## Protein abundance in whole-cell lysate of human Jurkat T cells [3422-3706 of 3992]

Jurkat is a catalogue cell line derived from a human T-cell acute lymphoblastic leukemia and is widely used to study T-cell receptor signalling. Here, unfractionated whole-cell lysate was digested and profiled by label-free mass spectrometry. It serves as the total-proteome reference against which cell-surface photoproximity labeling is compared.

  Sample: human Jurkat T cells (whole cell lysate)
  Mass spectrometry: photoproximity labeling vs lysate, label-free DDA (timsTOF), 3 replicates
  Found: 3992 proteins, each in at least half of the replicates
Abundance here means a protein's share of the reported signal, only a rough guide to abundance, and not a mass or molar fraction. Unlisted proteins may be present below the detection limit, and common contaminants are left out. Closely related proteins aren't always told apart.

3422. Sarcoplasmic/endoplasmic reticulum calcium ATPase 3 (ATP2A3)  17 ppm
3423. SH3KBP1-binding protein 1 (SHKBP1)  17 ppm
3424. MORC family CW-type zinc finger protein 3 (MORC3)  17 ppm
3425. 2-amino-3-ketobutyrate coenzyme A ligase, mitochondrial (GCAT)  17 ppm
3426. Breast cancer metastasis-suppressor 1 (BRMS1)  17 ppm
3427. Mevalonate kinase (MVK)  17 ppm
3428. Ubiquitin carboxyl-terminal hydrolase 34 (USP34)  17 ppm
3429. Myosin regulatory light chain 12B (MYL12B)  17 ppm
3430. Grancalcin (GCA)  17 ppm
3431. SWI/SNF-related matrix-associated actin-dependent regulator of chromatin subfamily A member 2 (SMARCA2)  17 ppm
3432. ATP-dependent RNA helicase DDX3Y (DDX3Y)  17 ppm
3433. HAUS augmin-like complex subunit 5 (HAUS5)  17 ppm
3434. Actin-binding LIM protein 1 (ABLIM1)  17 ppm
3435. Protein phosphatase 1B (PPM1B)  17 ppm
3436. Nonsense-mediated mRNA decay factor SMG8 (SMG8)  17 ppm
3437. E3 SUMO-protein ligase PIAS1 (PIAS1)  17 ppm
3438. Transportin-2 (TNPO2)  16 ppm
3439. LanC-like protein 2 (LANCL2)  16 ppm
3440. Glutaryl-CoA dehydrogenase, mitochondrial (GCDH)  16 ppm
3441. ADP-ribose pyrophosphatase, mitochondrial (NUDT9)  16 ppm
3442. 3'-5' RNA helicase YTHDC2 (YTHDC2)  16 ppm
3443. Muskelin (MKLN1)  16 ppm
3444. Serine/threonine-protein phosphatase 4 regulatory subunit 1 (PPP4R1)  16 ppm
3445. WD repeat-containing protein 54 (WDR54)  16 ppm
3446. Arf-GAP with GTPase, ANK repeat and PH domain-containing protein 2 (AGAP2)  16 ppm
3447. Fibrosin-1-like protein (FBRSL1)  16 ppm
3448. SR-related and CTD-associated factor 8 (SCAF8)  16 ppm
3449. Histone deacetylase 3 (HDAC3)  16 ppm
3450. Protein FAM76B (FAM76B)  16 ppm
3451. GPN-loop GTPase 1 (GPN1)  16 ppm
3452. BTB/POZ domain-containing protein KCTD9 (KCTD9)  16 ppm
3453. Ganglioside-induced differentiation-associated protein 1 (GDAP1)  16 ppm
3454. Melanoma inhibitory activity protein 2 (MIA2)  16 ppm
3455. Rab5 GDP/GTP exchange factor (RABGEF1)  16 ppm
3456. Neutral cholesterol ester hydrolase 1 (NCEH1)  16 ppm
3457. Myeloid differentiation primary response protein MyD88 (MYD88)  16 ppm
3458. Sterile alpha motif domain-containing protein 9 (SAMD9)  16 ppm
3459. AT-rich interactive domain-containing protein 2 (ARID2)  16 ppm
3460. Secernin-2 (SCRN2)  16 ppm
3461. Protein MIX23 (MIX23)  16 ppm
3462. Atypical kinase COQ8A, mitochondrial (COQ8A)  16 ppm
3463. Phosphorylase b kinase gamma catalytic chain, liver/testis isoform (PHKG2)  16 ppm
3464. V-type proton ATPase subunit E 2 (ATP6V1E2)  16 ppm
3465. Rap1 GTPase-activating protein 2 (RAP1GAP2)  16 ppm
3466. Rab GTPase-activating protein 1-like (RABGAP1L)  16 ppm
3467. Growth hormone-inducible transmembrane protein (GHITM)  16 ppm
3468. NAD kinase 2, mitochondrial (NADK2)  16 ppm
3469. Ras association domain-containing protein 5 (RASSF5)  16 ppm
3470. Peroxisomal membrane protein PMP34 (SLC25A17)  16 ppm
3471. Nuclear exosome regulator NRDE2 (NRDE2)  16 ppm
3472. Peptidylprolyl isomerase domain and WD repeat-containing protein 1 (PPWD1)  16 ppm
3473. Adenylate kinase 4, mitochondrial (AK4)  16 ppm
3474. Talin-2 (TLN2)  16 ppm
3475. Mitochondrial carrier homolog 1 (MTCH1)  16 ppm
3476. GDP-mannose 4,6 dehydratase (GMDS)  16 ppm
3477. MAX gene-associated protein (MGA)  16 ppm
3478. RNA-binding motif, single-stranded-interacting protein 1 (RBMS1)  15 ppm
3479. Sortilin (SORT1)  15 ppm
3480. GRAM domain-containing protein 4 (GRAMD4)  15 ppm
3481. Phosphatidylinositol 4,5-bisphosphate 3-kinase catalytic subunit gamma isoform (PIK3CG)  15 ppm
3482. Myosin regulatory light chain 12A (MYL12A)  15 ppm
3483. DNA repair endonuclease XPF (ERCC4)  15 ppm
3484. GRIP and coiled-coil domain-containing protein 2 (GCC2)  15 ppm
3485. Endoplasmic reticulum aminopeptidase 2 (ERAP2)  15 ppm
3486. Putative divalent cation/proton antiporter TMEM165 (TMEM165)  15 ppm
3487. Vesicle-associated membrane protein 3 (VAMP3)  15 ppm
3488. OTU domain-containing protein 4 (OTUD4)  15 ppm
3489. Protein mono-ADP-ribosyltransferase PARP12 (PARP12)  15 ppm
3490. Ubiquitin carboxyl-terminal hydrolase 36 (USP36)  15 ppm
3491. ER membrane protein complex subunit 3 (EMC3)  15 ppm
3492. Torsin-1A (TOR1A)  15 ppm
3493. Rho GTPase-activating protein 30 (ARHGAP30)  15 ppm
3494. Protein Spindly (SPDL1)  15 ppm
3495. Tricarboxylate transport protein, mitochondrial (SLC25A1)  15 ppm
3496. G patch domain-containing protein 8 (GPATCH8)  15 ppm
3497. Armadillo repeat-containing protein 10 (ARMC10)  15 ppm
3498. Abl interactor 2 (ABI2)  15 ppm
3499. Chromodomain-helicase-DNA-binding protein 7 (CHD7)  15 ppm
3500. Elongator complex protein 3 (ELP3)  15 ppm
3501. Mediator of RNA polymerase II transcription subunit 30 (MED30)  15 ppm
3502. Arfaptin-2 (ARFIP2)  15 ppm
3503. Cyclin-dependent kinase 11B (CDK11B)  15 ppm
3504. Katanin p60 ATPase-containing subunit A1 (KATNA1)  15 ppm
3505. Histone acetyltransferase KAT8 (KAT8)  15 ppm
3506. Protein Jade-3 (JADE3)  15 ppm
3507. DNA repair protein XRCC4 (XRCC4)  15 ppm
3508. ADP-ribosylation factor-like protein 8B (ARL8B)  15 ppm
3509. E3 ubiquitin-protein ligase TRIM56 (TRIM56)  15 ppm
3510. Receptor-type tyrosine-protein phosphatase epsilon (PTPRE)  15 ppm
3511. Serine/threonine-protein kinase 3 (STK3)  15 ppm
3512. F-box only protein 38 (FBXO38)  14 ppm
3513. tRNA (guanosine(18)-2'-O)-methyltransferase TARBP1 (TARBP1)  14 ppm
3514. Dynamin-3 (DNM3)  14 ppm
3515. B-cell CLL/lymphoma 7 protein family member A (BCL7A)  14 ppm
3516. Retinoic acid receptor RXR-alpha (RXRA)  14 ppm
3517. mRNA-decapping enzyme 1B (DCP1B)  14 ppm
3518. Rab11 family-interacting protein 1 (RAB11FIP1)  14 ppm
3519. Constitutive coactivator of peroxisome proliferator-activated receptor gamma (FAM120B)  14 ppm
3520. Protein disulfide-isomerase A5 (PDIA5)  14 ppm
3521. HAUS augmin-like complex subunit 8 (HAUS8)  14 ppm
3522. Gem-associated protein 8 (GEMIN8)  14 ppm
3523. Golgin subfamily A member 4 (GOLGA4)  14 ppm
3524. Tripartite motif-containing protein 14 (TRIM14)  14 ppm
3525. Kinesin-like protein KIF14 (KIF14)  14 ppm
3526. Ras-related protein Rab-15 (RAB15)  14 ppm
3527. (3R)-3-hydroxyacyl-CoA dehydrogenase (HSD17B8)  14 ppm
3528. Alpha-mannosidase 2 (MAN2A1)  14 ppm
3529. Mitochondrial intermediate peptidase (MIPEP)  14 ppm
3530. Flotillin-2 (FLOT2)  14 ppm
3531. Vacuolar protein sorting-associated protein 45 (VPS45)  14 ppm
3532. Mitochondrial Rho GTPase 2 (RHOT2)  14 ppm
3533. Iron-sulfur clusters transporter ABCB7, mitochondrial (ABCB7)  14 ppm
3534. TBC1 domain family member 17 (TBC1D17)  14 ppm
3535. DnaJ homolog subfamily B member 12 (DNAJB12)  14 ppm
3536. Membrane-bound acylglycerophosphatidylinositol O-acyltransferase MBOAT7 (MBOAT7)  14 ppm
3537. Clathrin light chain B (CLTB)  14 ppm
3538. 1-phosphatidylinositol 3-phosphate 5-kinase (PIKFYVE)  14 ppm
3539. m-AAA protease-interacting protein 1, mitochondrial (MAIP1)  14 ppm
3540. tRNA (cytosine(72)-C(5))-methyltransferase NSUN6 (NSUN6)  14 ppm
3541. Nuclear factor NF-kappa-B p100 subunit (NFKB2)  14 ppm
3542. Acetyl-CoA carboxylase 2 (ACACB)  14 ppm
3543. Cohesin subunit SA-1 (STAG1)  14 ppm
3544. Condensin-2 complex subunit H2 (NCAPH2)  14 ppm
3545. Gigaxonin (GAN)  14 ppm
3546. PAS domain-containing serine/threonine-protein kinase (PASK)  14 ppm
3547. Serine/threonine-protein kinase TAO3 (TAOK3)  14 ppm
3548. Rho guanine nucleotide exchange factor 18 (ARHGEF18)  14 ppm
3549. Centrosomal protein 43 (CEP43)  14 ppm
3550. Adapter molecule crk (CRK)  14 ppm
3551. Pseudouridine-5'-phosphatase (PUDP)  14 ppm
3552. Guanine nucleotide-binding protein subunit beta-4 (GNB4)  14 ppm
3553. Coronin-1B (CORO1B)  14 ppm
3554. FH1/FH2 domain-containing protein 1 (FHOD1)  14 ppm
3555. Electrogenic aspartate/glutamate antiporter SLC25A13, mitochondrial (SLC25A13)  14 ppm
3556. Methylmalonate-semialdehyde/malonate-semialdehyde dehydrogenase [acylating], mitochondrial (ALDH6A1)  13 ppm
3557. Ubiquitin carboxyl-terminal hydrolase 1 (USP1)  13 ppm
3558. Tetratricopeptide repeat protein 27 (TTC27)  13 ppm
3559. Serine/threonine-protein kinase 38 (STK38)  13 ppm
3560. Forkhead box protein P4 (FOXP4)  13 ppm
3561. F-box only protein 3 (FBXO3)  13 ppm
3562. GPI-anchor transamidase component PIGS (PIGS)  13 ppm
3563. NADH dehydrogenase [ubiquinone] 1 alpha subcomplex subunit 6 (NDUFA6)  13 ppm
3564. Inositol 1,4,5-trisphosphate-gated calcium channel ITPR3 (ITPR3)  13 ppm
3565. Brefeldin A-inhibited guanine nucleotide-exchange protein 2 (ARFGEF2)  13 ppm
3566. NEDD8-conjugating enzyme UBE2F (UBE2F)  13 ppm
3567. Mediator of RNA polymerase II transcription subunit 28 (MED28)  13 ppm
3568. KH homology domain-containing protein 4 (KHDC4)  13 ppm
3569. Conserved oligomeric Golgi complex subunit 3 (COG3)  13 ppm
3570. Vacuole membrane protein 1 (VMP1)  13 ppm
3571. Ras-related protein Rab-4A (RAB4A)  13 ppm
3572. CapZ-interacting protein (RCSD1)  13 ppm
3573. Mediator of RNA polymerase II transcription subunit 27 (MED27)  13 ppm
3574. RAD50-interacting protein 1 (RINT1)  13 ppm
3575. Sulfhydryl oxidase 2 (QSOX2)  13 ppm
3576. Phosphatidylinositol-3,5-bisphosphate 3-phosphatase MTMR14 (MTMR14)  13 ppm
3577. RalA-binding protein 1 (RALBP1)  13 ppm
3578. Transcription factor JunD (JUND)  13 ppm
3579. SKA complex subunit 1 (SKA1)  13 ppm
3580. Glucose 1,6-bisphosphate synthase (PGM2L1)  13 ppm
3581. Putative hydrolase DDAH2 (DDAH2)  13 ppm
3582. Dual specificity protein phosphatase 12 (DUSP12)  13 ppm
3583. Trafficking protein particle complex subunit 9 (TRAPPC9)  13 ppm
3584. DDB1- and CUL4-associated factor 8 (DCAF8)  13 ppm
3585. Ubiquitin carboxyl-terminal hydrolase 16 (USP16)  13 ppm
3586. Lysine-specific demethylase 9 (RSBN1)  13 ppm
3587. NEDD4-binding protein 1 (N4BP1)  13 ppm
3588. Neuroplastin (NPTN)  13 ppm
3589. Conserved oligomeric Golgi complex subunit 8 (COG8)  13 ppm
3590. Ribosome quality control complex subunit TCF25 (TCF25)  13 ppm
3591. Phosphatidylserine lipase ABHD16A (ABHD16A)  13 ppm
3592. Zinc finger protein 131 (ZNF131)  12 ppm
3593. Rho GTPase-activating protein 27 (ARHGAP27)  12 ppm
3594. Patatin-like phospholipase domain-containing protein 2 (PNPLA2)  12 ppm
3595. DNA polymerase epsilon subunit 2 (POLE2)  12 ppm
3596. FIGNL1-interacting regulator of recombination and mitosis (FIRRM)  12 ppm
3597. Kinesin-like protein KIF1B (KIF1B)  12 ppm
3598. BET1 homolog (BET1)  12 ppm
3599. WD repeat-containing protein 62 (WDR62)  12 ppm
3600. Cullin-5 (CUL5)  12 ppm
3601. Male-specific lethal 1 homolog (MSL1)  12 ppm
3602. Programmed cell death protein 2 (PDCD2)  12 ppm
3603. DNA (cytosine-5)-methyltransferase 3A (DNMT3A)  12 ppm
3604. Ankyrin repeat and SOCS box protein 6 (ASB6)  12 ppm
3605. ATPase family AAA domain-containing protein 2B (ATAD2B)  12 ppm
3606. Phosphorylase b kinase regulatory subunit alpha, liver isoform (PHKA2)  12 ppm
3607. WD repeat-containing protein 11 (WDR11)  12 ppm
3608. UBX domain-containing protein 4 (UBXN4)  12 ppm
3609. Signal peptidase complex catalytic subunit SEC11C (SEC11C)  12 ppm
3610. Phosphatidylinositol 4,5-bisphosphate 3-kinase catalytic subunit alpha isoform (PIK3CA)  12 ppm
3611. Mesoderm induction early response protein 1 (MIER1)  12 ppm
3612. Mitochondrial fission factor (MFF)  12 ppm
3613. Tonsoku-like protein (TONSL)  12 ppm
3614. N-acetyltaurine hydrolase (PTER)  12 ppm
3615. Schlafen family member 11 (SLFN11)  12 ppm
3616. Protein FAM221A (FAM221A)  12 ppm
3617. Pre-mRNA-splicing factor CWC22 homolog (CWC22)  12 ppm
3618. Adenylate kinase isoenzyme 6 (AK6)  12 ppm
3619. Cyclin-dependent kinase 7 (CDK7)  12 ppm
3620. PRKC apoptosis WT1 regulator protein (PAWR)  12 ppm
3621. Large ribosomal subunit protein bL28m (MRPL28)  12 ppm
3622. Huntingtin (HTT)  12 ppm
3623. Retinal rod rhodopsin-sensitive cGMP 3',5'-cyclic phosphodiesterase subunit delta (PDE6D)  12 ppm
3624. Inactive tyrosine-protein kinase 7 (PTK7)  12 ppm
3625. TBC1 domain family member 23 (TBC1D23)  12 ppm
3626. Syntaxin-binding protein 3 (STXBP3)  12 ppm
3627. Prenylcysteine oxidase 1 (PCYOX1)  12 ppm
3628. Transcriptional adapter 3 (TADA3)  12 ppm
3629. Anaphase-promoting complex subunit 16 (ANAPC16)  12 ppm
3630. Nuclear receptor subfamily 2 group C member 2 (NR2C2)  12 ppm
3631. Ral GTPase-activating protein subunit beta (RALGAPB)  11 ppm
3632. NAD-dependent protein deacylase sirtuin-5, mitochondrial (SIRT5)  11 ppm
3633. Germinal-center associated nuclear protein (MCM3AP)  11 ppm
3634. Protein FAM118B (FAM118B)  11 ppm
3635. Protein ENL (MLLT1)  11 ppm
3636. Large ribosomal subunit protein mL40 (MRPL40)  11 ppm
3637. Spindle assembly abnormal protein 6 homolog (SASS6)  11 ppm
3638. Zinc finger protein 280C (ZNF280C)  11 ppm
3639. 1-acyl-sn-glycerol-3-phosphate acyltransferase epsilon (AGPAT5)  11 ppm
3640. Coiled-coil domain-containing protein 134 (CCDC134)  11 ppm
3641. RING finger protein unkempt homolog (UNK)  11 ppm
3642. Syndetin (VPS50)  11 ppm
3643. Protein Dr1 (DR1)  11 ppm
3644. Polycomb group RING finger protein 6 (PCGF6)  11 ppm
3645. CCR4-NOT transcription complex subunit 6-like (CNOT6L)  11 ppm
3646. Baculoviral IAP repeat-containing protein 5 (BIRC5)  11 ppm
3647. CWF19-like protein 2 (CWF19L2)  11 ppm
3648. Anillin (ANLN)  11 ppm
3649. Lysine-rich nucleolar protein 1 (KNOP1)  11 ppm
3650. Neurofibromin (NF1)  11 ppm
3651. Nuclear factor of activated T-cells, cytoplasmic 3 (NFATC3)  11 ppm
3652. 2'-5'-oligoadenylate synthase 2 (OAS2)  11 ppm
3653. GTPase IMAP family member 6 (GIMAP6)  11 ppm
3654. Armadillo repeat-containing protein 8 (ARMC8)  11 ppm
3655. Trafficking protein particle complex subunit 11 (TRAPPC11)  11 ppm
3656. Transmembrane protein 263 (TMEM263)  11 ppm
3657. SWI/SNF-related matrix-associated actin-dependent regulator of chromatin subfamily A-like protein 1 (SMARCAL1)  11 ppm
3658. Interleukin-32 (IL32)  11 ppm
3659. Keratin, type I cytoskeletal 19 (KRT19)  11 ppm
3660. TOX high mobility group box family member 4 (TOX4)  11 ppm
3661. Peptidyl-tRNA hydrolase (PTRH1)  11 ppm
3662. Translational activator of cytochrome c oxidase 1 (TACO1)  11 ppm
3663. Uncharacterized protein C1orf167 (C1orf167)  11 ppm
3664. Phosphatidylinositol 4-phosphate 5-kinase type-1 alpha (PIP5K1A)  11 ppm
3665. Serine/threonine-protein kinase 10 (STK10)  11 ppm
3666. Anaphase-promoting complex subunit 4 (ANAPC4)  11 ppm
3667. Proline-, glutamic acid- and leucine-rich protein 1 (PELP1)  11 ppm
3668. Protein FAN (NSMAF)  11 ppm
3669. WD repeat-containing protein 41 (WDR41)  11 ppm
3670. Coiled-coil domain-containing protein 90B, mitochondrial (CCDC90B)  11 ppm
3671. rRNA N(6)-adenosine-methyltransferase METTL5 (METTL5)  11 ppm
3672. RNA-binding protein 4B (RBM4B)  11 ppm
3673. Zinc finger MYM-type protein 2 (ZMYM2)  11 ppm
3674. Dynein axonemal heavy chain 7 (DNAH7)  10 ppm
3675. Molybdenum cofactor biosynthesis protein 1 (MOCS1)  10 ppm
3676. KH domain-containing RNA-binding protein QKI (QKI)  10 ppm
3677. T-cell surface glycoprotein CD1e, membrane-associated (CD1E)  10 ppm
3678. Serine/threonine-protein kinase 38-like (STK38L)  10 ppm
3679. Elongation factor 1-alpha 2 (EEF1A2)  10 ppm
3680. Calponin-3 (CNN3)  10 ppm
3681. Proteasome subunit beta type-4 (PSMB4)  10 ppm
3682. Mediator of RNA polymerase II transcription subunit 10 (MED10)  10 ppm
3683. Squalene monooxygenase (SQLE)  10 ppm
3684. Transcription initiation factor TFIID subunit 2 (TAF2)  10 ppm
3685. Ceramide transfer protein (CERT1)  10 ppm
3686. C2 domain-containing protein 5 (C2CD5)  10 ppm
3687. Bromodomain-containing protein 3 (BRD3)  10 ppm
3688. Serine/threonine-protein kinase tousled-like 2 (TLK2)  10 ppm
3689. Borealin (CDCA8)  10 ppm
3690. Golgi phosphoprotein 3-like (GOLPH3L)  10 ppm
3691. Pyrroline-5-carboxylate reductase 1, mitochondrial (PYCR1)  10 ppm
3692. Iron-sulfur cluster transfer protein NUBPL (NUBPL)  10 ppm
3693. Glycerol-3-phosphate acyltransferase 4 (GPAT4)  10 ppm
3694. Vacuolar protein sorting-associated protein 41 homolog (VPS41)  10 ppm
3695. TBC1 domain family member 13 (TBC1D13)  10 ppm
3696. TATA element modulatory factor (TMF1)  10 ppm
3697. PAN2-PAN3 deadenylation complex subunit PAN3 (PAN3)  10 ppm
3698. DNA-directed RNA polymerase III subunit RPC3 (POLR3C)  9.9 ppm
3699. Protein mono-ADP-ribosyltransferase PARP9 (PARP9)  9.9 ppm
3700. Uncharacterized protein FLJ45252 (Q6ZSR9)  9.9 ppm
3701. Kelch-like protein 42 (KLHL42)  9.8 ppm
3702. Alpha-1,6-mannosyl-glycoprotein 2-beta-N-acetylglucosaminyltransferase (MGAT2)  9.8 ppm
3703. 12S rRNA N(4)-cytidine methyltransferase METTL15 (METTL15)  9.8 ppm
3704. DNA-binding protein RFX5 (RFX5)  9.8 ppm
3705. Phosphatidylinositol-3,5-bisphosphate 3-phosphatase MTMR6 (MTMR6)  9.7 ppm
3706. ELKS/Rab6-interacting/CAST family member 1 (ERC1)  9.7 ppm